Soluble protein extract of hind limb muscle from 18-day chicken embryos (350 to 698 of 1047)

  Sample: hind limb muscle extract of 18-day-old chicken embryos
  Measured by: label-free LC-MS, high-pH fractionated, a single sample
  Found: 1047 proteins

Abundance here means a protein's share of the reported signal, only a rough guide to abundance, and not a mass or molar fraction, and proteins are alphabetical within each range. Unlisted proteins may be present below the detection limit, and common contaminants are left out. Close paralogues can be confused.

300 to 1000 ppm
Symbol	Accession	Name
A0A1D5NW88	A0A1D5NW88	Uncharacterized protein
ACAT2	F1NT20	Uncharacterized protein
ACO1	Q90875	Cytoplasmic aconitate hydratase
ADK	Q5ZMK9	Adenosine kinase
AHNAK2	A0A1D5NY18	Uncharacterized protein
AKR1A1	Q5ZK84	Aldo-keto reductase family 1 member A1
ALDH3A2	F1NH33	Aldehyde dehydrogenase
ALDH6A1	E1C155	Uncharacterized protein
ARCN1	Q5ZL57	Coatomer subunit delta
ATP11C	F1P438	Phospholipid-transporting ATPase
ATPIF1	A0A1D5PBD2	Uncharacterized protein
C1QBP	F1NJF0	Uncharacterized protein
CA2	P07630	Carbonic anhydrase 2
CAST	E1C5E0	Uncharacterized protein
CKB	A0A1D5PPN6	Creatine kinase B-type
CLTA	Q5ZHR7	Clathrin light chain
CLTB	A0A1D5PL88	Clathrin light chain
CRABP1	P40220	Cellular retinoic acid-binding protein 1
CSNK2A1	P21868	Casein kinase II subunit alpha
DARS	Q5ZJQ6	Aspartate--tRNA ligase, cytoplasmic
DLD	Q5ZM32	Dihydrolipoyl dehydrogenase
DMGDH	E1BSV1	Uncharacterized protein
ECHS1	F1NR44	Uncharacterized protein
EFHD1	Q49B65	EF hand-containing protein 1
EIF2S3	Q5ZMS3	Eukaryotic translation initiation factor 2 subunit 3
EIF3G	A0A1D5PV41	Uncharacterized protein
ELAVL1	F1N9I5	ELAV-like protein
FARSA	Q5ZJQ2	Phenylalanine--tRNA ligase alpha subunit
FKBP4	F1NIM4	Peptidylprolyl isomerase
FN1	P11722	Fibronectin
G3BP1	Q5ZMN1	G3BP stress granule assembly factor 1
GC	F1NVF3	Uncharacterized protein
GLRX3	A0A1D5NW30	Uncharacterized protein
GLRX5	Q5ZK23	Glutaredoxin 5
GLUD1	A0A1D5NT61	Glutamate dehydrogenase 1, mitochondrial
GOT2	P00508	Aspartate aminotransferase, mitochondrial
HADH	E1BZH9	Uncharacterized protein
HBE1	Q90864	Beta-H globin
HDLBP	P81021	Vigilin
HMGB1	Q9YH06	High mobility group protein B1
HSPBP1	A0A1D5P628	Uncharacterized protein
HSPG2	A0A1L1RJ69	Uncharacterized protein
HYOU1	Q5ZLK7	Hypoxia up-regulated protein 1
IMMT	F1P3U1	MICOS complex subunit MIC60
IMPDH2	Q5F4A4	Uncharacterized protein
IQGAP3	A0A1D5PIZ8	Uncharacterized protein
KIF5B	E1C3A1	Kinesin-like protein
LOC107049263	A0A1D5PJU7	Uncharacterized protein
LOC107049545	A0A1D5PUI6	Uncharacterized protein
LRPAP1	F1NDD6	Uncharacterized protein
MAPRE1	Q5ZLC7	Microtubule-associated protein RP/EB family member 1
MCM4	E1C2U4	DNA helicase
MIF	Q02960	Macrophage migration inhibitory factor
MYBPC1	A0A1D5PCL3	Uncharacterized protein
MYL6	P02607	Myosin light polypeptide 6
NAP1L1	E1BZS2	Uncharacterized protein
NDUFA12	F1NW95	NADH dehydrogenase [ubiquinone] 1 alpha subcomplex subunit 12
NDUFA5	E1BRT9	Uncharacterized protein
NNT	A0A1D5NYT2	Uncharacterized protein
NONO	Q5ZIZ5	Non-POU domain containing octamer binding
PAFAH1B2	Q5ZMS2	Platelet-activating factor acetylhydrolase IB subunit alpha2
PCCA	F1P0M2	Uncharacterized protein
PDCD6IP	Q5ZJ70	Programmed cell death 6 interacting protein
PDHA1	Q5F426	Pyruvate dehydrogenase E1 component subunit alpha
PFDN1	F1NDS5	Uncharacterized protein
PFDN2	R4GME1	Uncharacterized protein
PGM2	Q5ZHU2	Phosphoglucomutase 2
PHGDH	E1C7Y3	D-3-phosphoglycerate dehydrogenase
PSMA2	A0A1D5PHL0	Proteasome subunit alpha type
PSMB5	P34065	Proteasome subunit beta type-5
PSMC1	Q90732	26S proteasome regulatory subunit 4
PSMC5	F1NU79	Uncharacterized protein
PSMD11	F1NPA2	Uncharacterized protein
PTGES3	Q90955	Prostaglandin E synthase 3
PTRF	Q90838	Leucine zipper protein
Q08392	Q08392	Glutathione S-transferase
QARS	A0A1D5PUZ2	Uncharacterized protein
RAB11B	F7AU58	Uncharacterized protein
RAB6A	Q1KME6	Ras-related protein Rab-6A
RBBP4	Q9W7I5	Histone-binding protein RBBP4
RCN1L	E1BXF4	Reticulocalbin 1
RNH1	Q5ZIY8	Ribonuclease/angiogenin inhibitor 1
RPL19	Q5ZKK8	Ribosomal protein L19
RPL27	P61355	Large ribosomal subunit protein eL27
RPL36	Q98TF6	Large ribosomal subunit protein eL36
RPL36A	F1NIK4	Uncharacterized protein
RPL38	E1BU66	Uncharacterized protein
RPLP2	A0A1D5PMT8	Ribosomal protein lateral stalk subunit P2
RPN2	A0A1D6UPU6	Dolichyl-diphosphooligosaccharide--protein glycosyltransferase subunit 2
RPS13	Q6ITC7	Small ribosomal subunit protein uS15
RPS24	A0A1L1RT65	40S ribosomal protein S24
RPS4	P47836	Small ribosomal subunit protein eS4
SARDH	A0A1D5PG15	Uncharacterized protein
SEC23A	A0A1D5P0E2	Protein transport protein SEC23
SEPT11	A0A1D5PJI5	Septin
SH3BGRL3	A0A1L1RWM3	SH3 domain-binding glutamic acid-rich-like protein
SH3GL1/SH3GL2	Q8AXV0	Endophilin-A2
SMPX	F1NJ53	Uncharacterized protein
SPTB	A0A1D5PYZ8	Spectrin beta chain
SSB	Q8QHI5	Uncharacterized protein
TES	Q90YH9	Testin
TXNDC12	F1NLC7	Uncharacterized protein
TXNDC5	F1P4H4	Uncharacterized protein
UCH-L1	A1IMF0	Ubiquitin carboxyl-terminal hydrolase
UGP2	A0A1D5P0A1	UTP--glucose-1-phosphate uridylyltransferase
UNC45B	F1NVB3	Uncharacterized protein
VDAC2	Q9I9D1	Voltage dependent anion channel 2
WDR1	O93277	WD repeat-containing protein 1
XPNPEP1	F1P0A1	Uncharacterized protein
YBX3	A0A1D5NWH9	Uncharacterized protein

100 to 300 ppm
Gene name	Accession	Protein
A0A1D5PME9	A0A1D5PME9	Leucine rich repeat containing 15
A0A1D5PRG0	A0A1D5PRG0	Uncharacterized protein
AASS	E1BWX4	Aminoadipate-semialdehyde synthase
ACAD9	F1NEF6	Uncharacterized protein
ACTN1	P05094	Alpha-actinin-1
ADD1	A0A1L1RWX3	Uncharacterized protein
ADH1	P23991	Alcohol dehydrogenase 1
ADPRHL1	A0A1L1RMC5	Uncharacterized protein
ADRM1	A0A1D5PPT0	Proteasomal ubiquitin receptor ADRM1
AGT	F1NDH2	Angiotensinogen
AIFM1	Q5F357	Uncharacterized protein
AIMP1	A0A1D5P0D3	Aminoacyl tRNA synthetase complex interacting multifunctional protein 1
AK1	P05081	Adenylate kinase isoenzyme 1
AKR1B10L3	E1BVD1	aldose reductase
AKR1B10L4	A0A1D5PG03	Uncharacterized protein
ALDH4A1	A0A1D5PXI1	Uncharacterized protein
ALDH6	Q9DD46	Aldehyde dehydrogenase
ANXA1	Q92108	Annexin A1
ANXA4	A0A1D5PTL7	Annexin
AP2A2	A0A1D5NV94	AP-2 complex subunit alpha
ARHGEF7	A0A1D5NUM7	Uncharacterized protein
ARPC4	F1P010	Actin-related protein 2/3 complex subunit 4
ASPH	A0A1D5PAN4	Uncharacterized protein
ATG3	A0A1D5P4G4	Autophagy-related protein 3
ATOX1	F1P2A1	Uncharacterized protein
ATP2A1	P13585	Sarcoplasmic/endoplasmic reticulum calcium ATPase 1
ATP2B4	A0A1D5PU07	Calcium-transporting ATPase
ATP5A1WL	A0A1D5P3S4	ATP synthase subunit alpha
ATP6V1A	Q90647	V-type proton ATPase catalytic subunit A
ATP6V1G1	E1C3C6	V-type proton ATPase subunit G
ATXN2	F1NJL0	Uncharacterized protein
avenaII	Q9DEG2	AvenaII
BAG3	A0A1L1RVW9	Uncharacterized protein
BDH2	F1NAM7	Uncharacterized protein
BRT-2	Q05705	Beta-tropomyosin
BUB3	Q5ZHW3	BUB3, mitotic checkpoint protein
C33H12orf10	A0A1L1RZ98	Uncharacterized protein
CA3A	A0A1D5NTS2	Carbonic anhydrase
CAP1	A0A1D5Q032	Adenylyl cyclase-associated protein
CAPRIN1	Q5XNV3	Cell cycle associated protein 1
CAPZA1	P13127	F-actin-capping protein subunit alpha-1
CDC37	O57476	Hsp90 co-chaperone Cdc37
CDC42	Q90694	Cell division control protein 42 homolog
CDH13	P33150	Cadherin-13
CDV3	Q5ZLH9	Protein CDV3 homolog
CHCHD2	A0A1L1RVP3	Uncharacterized protein
chPKCI	Q9I882	Protein kinase C inhibitor
CIAPIN1	Q5ZJA2	Anamorsin
CLPP	A0A1D5PPL9	ATP-dependent Clp protease proteolytic subunit
COL5A1	F1NI79	Uncharacterized protein
COL6A3	P15989	Collagen alpha-3(VI) chain
COPA	H9L3L2	Coatomer subunit alpha
COPB2	E1C016	Coatomer subunit beta
COPE	Q5ZIK9	Coatomer subunit epsilon
COPG1	F1NB52	Coatomer subunit gamma
CORO1C	Q5ZI60	Coronin
COTL1	C7G537	ADF actin binding protein
COX6A1	A0A1L1RSG1	Cytochrome c oxidase subunit 6A, mitochondrial
COX6C	A0A1D5PN05	Uncharacterized protein
CPT2	F1P1U3	Uncharacterized protein
cRac1A	Q6LC82	small monomeric GTPase
CS	A0A1D5PLS2	Citrate synthase
CSPG4	F1NG70	Uncharacterized protein
CTH	E1BYF1	Uncharacterized protein
CTNNA1	A0A1D5P7X0	Uncharacterized protein
CTSD	Q05744	Cathepsin D
CYB5A	P00174	Cytochrome b5
CYB5R3	A0A1L1RZM9	NADH-cytochrome b5 reductase
DAG1	A0A1D5PFK3	Uncharacterized protein
DBN1	P18302	Drebrin
DCX	Q98SS5	Uncharacterized protein
DDOST	P48440	Dolichyl-diphosphooligosaccharide--protein glycosyltransferase 48 kDa subunit
DDX1	Q90WU3	ATP-dependent RNA helicase DDX1
DLAT	E1C6N5	Acetyltransferase component of pyruvate dehydrogenase complex
DNAJC7	A0A1L1RKA0	Uncharacterized protein
DTYMK	Q5ZMV6	Deoxythymidylate kinase
ECH1	A0A1D5PDA1	Uncharacterized protein
EFHD2	A0A1D5PD25	Uncharacterized protein
EHD3	F1NGM0	Uncharacterized protein
EIF1	R4GLE6	Eukaryotic translation initiation factor 1
EIF2B	Q9DEQ6	Eukaryote initiation factor 2 beta
EIF3D	F1NCE1	Eukaryotic translation initiation factor 3 subunit D
EIF3F	A0A1D5PVL4	Eukaryotic translation initiation factor 3 subunit F
EIF3H	Q5ZLE6	Eukaryotic translation initiation factor 3 subunit H
EIF3J	Q5ZKA4	Eukaryotic translation initiation factor 3 subunit J
EIF3M	Q5ZJ64	Eukaryotic translation initiation factor 3 subunit M
EIF4A3	Q5ZM36	Eukaryotic initiation factor 4A-III
EIF4G1	A0A1D5P6I5	Eukaryotic translation initiation factor 4 gamma 1
EIF4H	F1NYA2	Uncharacterized protein
EPB41L2	A0A1D5NXZ5	Uncharacterized protein
ERP29	P81628	Endoplasmic reticulum resident protein 29
ERP44	E1BSL7	Uncharacterized protein
ES1ML1	E1BQD1	Putative glutamine amidotransferase like class 1 domain containing 3A-like1
ETF1	A0A1L1RX26	Uncharacterized protein
FAM114A1	E1BY97	Uncharacterized protein
FERMT2	E1C0T6	Uncharacterized protein
FXR1	Q5F3S6	Uncharacterized protein
GCAT	F1NBE3	Uncharacterized protein
GPX7	A0A1D5NV92	Glutathione peroxidase
GSPT1	A0A1D5PYQ3	Uncharacterized protein
GSTA2	Q08393	Glutathione S-transferase
GSTA4L	Q9W6J2	Glutathione S-transferase class-alpha
GSTAL2	A0A0A0MQ61	Uncharacterized protein
GYG1	A0A1D5PAA8	Uncharacterized protein
H4-VIII/H4-I	P70081	Histone H4 type VIII
HMBS	A0A1D5NZ54	Uncharacterized protein
HMG14	P12274	Non-histone chromosomal protein HMG-14B
HMGB3	P40618	High mobility group protein B3
HSPA4	A0A1D5PPF8	Uncharacterized protein
HSPA4L	F1NC26	Uncharacterized protein
IGF2BP1	O42254	Insulin-like growth factor 2 mRNA-binding protein 1
ILF2	A0A1L1RJV3	Uncharacterized protein
IMPA1	A0A1D5PHE2	Inositol-1-monophosphatase
ITIH2	F1NIU3	Uncharacterized protein
ITPA	F1NLH9	Inosine triphosphate pyrophosphatase
KLHL41	A0A1D5P0B5	Uncharacterized protein
KTN1	Q90631	Kinectin
LAMB1	F1NJ23	Laminin subunit beta-1
LDB3	A0A1D5P909	Uncharacterized protein
LDHA	P00340	L-lactate dehydrogenase A chain
LIN7C	Q5F425	Protein lin-7 homolog C
LMAN1	A0A1L1RN08	Uncharacterized protein
LMNB1	P14731	Lamin-B1
LMOD3	E1C6A3	Uncharacterized protein
LOC107050681	A0A1D5PMH7	Cytochrome c oxidase subunit
LOC107080643	A0A1D5P2Q8	Uncharacterized protein
LOC426023	A0A1D5PD11	Uncharacterized protein
LOC769704	A0A1D5PMD9	Carboxylic ester hydrolase
MARCKSL1	Q5ZKS0	MARCKS like 1
MCAM	A0A1D5PL70	Uncharacterized protein
MCM6	Q5ZKR8	DNA helicase
MVP	Q5ZMI4	Major vault protein
MXRA7	R4GJU7	Uncharacterized protein
MYEF2	A0A1D5P9H2	Uncharacterized protein
MYH10	Q789A4	Uncharacterized protein
NARS	A0A1L1RYR6	Uncharacterized protein
NASP	E1C9A0	Uncharacterized protein
NCAM1	P13590	Neural cell adhesion molecule 1
NDUFB9	A0A1D5PNM0	Uncharacterized protein
NDUFC2	A0A1D5NUY6	NADH dehydrogenase [ubiquinone] 1 subunit C2
NDUFS4	R4GK96	Uncharacterized protein
NEK9	F1NAG9	Uncharacterized protein
NPEPPS	A0A1D5PKA9	Uncharacterized protein
NSFL1C	Q5ZK10	NSFL1 cofactor p47
NT5C2	Q5ZIZ4	Cytosolic purine 5'-nucleotidase
NUCB2	F1NGB1	Uncharacterized protein
NUDT16L1	Q9IAY5	Tudor-interacting repair regulator protein
P02259	P02259	Histone H5
P4HA2	Q5ZLK5	Prolyl 4-hydroxylase subunit alpha-2
PAFAH1B1	Q9PTR5	Lissencephaly-1 homolog
PAK2	E1BS97	Non-specific serine/threonine protein kinase
PAPSS2	A0A1D5P1D0	Uncharacterized protein
PDHX	A0A1D5PUL8	Dihydrolipoamide acetyltransferase component of pyruvate dehydrogenase complex
PFKP	A0A1D5P0Z0	ATP-dependent 6-phosphofructokinase
PGD	Q5ZIZ0	6-phosphogluconate dehydrogenase, decarboxylating
PHB2	Q5ZMN3	Prohibitin-2
PLOD2	A0A1D5P079	Uncharacterized protein
PLS3	A0A1D5PE96	Uncharacterized protein
PPCS	F1NF80	Uncharacterized protein
PRKAR1A	Q5ZM91	cAMP-dependent protein kinase type I-alpha regulatory subunit
PRPF19	Q5ZMA2	Pre-mRNA-processing factor 19
PSMA3	Q5ZLI2	Proteasome endopeptidase complex
PSMB1	Q6JLB2	Uncharacterized protein
PSMD1	Q5F418	26S proteasome non-ATPase regulatory subunit 1
PTGR1	F1NCM5	Uncharacterized protein
QDPR	Q5ZKQ2	Uncharacterized protein
RAD23A	A0A1D5P2K1	Uncharacterized protein
RANBP1	Q5ZJ38	Uncharacterized protein
rbf	Q9YH14	Progesterone receptor binding protein
RBM8A	A0A1D5PNR0	RNA-binding protein 8A
RBX1	A0A1D5PX48	Uncharacterized protein
RCSD1	A0A1D5PM09	Uncharacterized protein
RNPEP	F1NS13	Uncharacterized protein
RPL18A	F1NPD3	60S ribosomal protein L18a
RPL23	A0A1D5P776	Uncharacterized protein
RPS10	E1C4N0	Uncharacterized protein
RPS17	P08636	Small ribosomal subunit protein eS17
RPS2	E1C4M0	Uncharacterized protein
RPS27A/UBB	P79781	Ubiquitin-ribosomal protein eS31 fusion protein
RPS27L	A0A1D5NT52	40S ribosomal protein S27
RPS29	E1C3G8	Uncharacterized protein
RPS5	A0A1L1RJ87	Uncharacterized protein
RTCB	F1NYI3	tRNA-splicing ligase RtcB homolog
RUVBL1	F1N8Z4	RuvB-like helicase
SAE1	A0A1D5PJE7	Uncharacterized protein
SARNP	Q5ZLP5	Uncharacterized protein
SARS	R4GJ59	Uncharacterized protein
SCCPDH	Q5ZMK3	Uncharacterized protein
SEC22B	Q5ZJW4	Vesicle-trafficking protein SEC22b
SEC61B	F1NWX7	Protein transport protein Sec61 subunit beta
SEPT2	E1C3D2	Septin-2
SERBP1	F1NYE5	Uncharacterized protein
SET	F2Z4L4	Uncharacterized protein
SFN	R4GF89	Uncharacterized protein
SGTA	A0A1D5PBJ5	Uncharacterized protein
SLC16A1	Q5ZLZ6	Solute carrier family 16 member 1
SLC25A5	F1NJ10	Uncharacterized protein
SLC25A6	Q5ZLG7	Uncharacterized protein
SNX6	Q5ZK22	Sorting nexin
SOD1	P80566	Superoxide dismutase [Cu-Zn]
SRL	Q90577	Sarcalumenin
SRSF2	P30352	Serine/arginine-rich splicing factor 2
STAU2	A0A1D5PAM6	Uncharacterized protein
SUCLG2	Q5ZL37	Succinate--CoA ligase
SUMO1	Q8QGH2	Small ubiquitin-related modifier 1
SYNCRIP	A0A1D5PJG4	Uncharacterized protein
TALDO1	A0A1D5PC23	Transaldolase
TARS	A0A1D6UPQ3	Uncharacterized protein
TGFBI	A0A1D5PXP9	Uncharacterized protein
TJP1	A0A1D5PXU0	Uncharacterized protein
TMPO	A0A1L1RX46	Uncharacterized protein
TNFRSF14	A0A1L1RV86	Uncharacterized protein
TNNC2	P02588	Troponin C, skeletal muscle
TPD52L2	Q5ZI93	Uncharacterized protein
TPM2	P19352	Tropomyosin beta chain
TPPP3	E1BR14	Uncharacterized protein
TPT1	P43347	Translationally-controlled tumor protein homolog
TUBAL3	P09642	Tubulin alpha-3 chain
TWF2	Q5ZM35	Twinfilin-2
TXN	P08629	Thioredoxin
TXNDC17	R4GMD9	Uncharacterized protein
TXNL1	A0A1D5P763	Uncharacterized protein
UBE2K	A0A1L1RJI2	Uncharacterized protein
UGGT1	F1NTV6	Uncharacterized protein
UQCR11	E1BXT9	Uncharacterized protein
UQCRFS1	Q5ZLR5	Cytochrome b-c1 complex subunit Rieske, mitochondrial
UQCRQ	A0A1L1RXR5	Uncharacterized protein
USO1	F1NJ69	Uncharacterized protein
USP14	E1C4M6	Uncharacterized protein
VAMP3	F1P4I3	Uncharacterized protein
VAPA	A0A1D5PQJ6	Uncharacterized protein
VAPB	F1NSW0	Uncharacterized protein
VAT1	F1NBS9	Uncharacterized protein
VBP1	E1BXR1	Prefoldin subunit 3
VILL	E1C5U6	Uncharacterized protein
VTG1	P87498	Vitellogenin-1
VWA5A	A0A1D5PCI7	Uncharacterized protein
WIPF1	Q5F3Q7	WAS/WASL interacting protein family member 1
YARS1	Q5ZJ08	Tyrosine--tRNA ligase, cytoplasmic